**thoc5, THO complex subunit 5 homolog, Danio rerio**

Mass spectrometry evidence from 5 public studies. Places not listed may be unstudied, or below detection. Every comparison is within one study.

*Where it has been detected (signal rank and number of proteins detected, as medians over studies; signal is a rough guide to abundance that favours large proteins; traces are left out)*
* atrium  rank 1600 of 5300 (1 study)
* ventricle  rank 1700 of 5000 (1 study)
* PAC2 cells  rank 2100 of 6400 (1 study)
* embryo  rank 2700 of 5700 (2 studies, 2600 to 2800)
* larval trunk  rank 2900 of 5700 (1 study)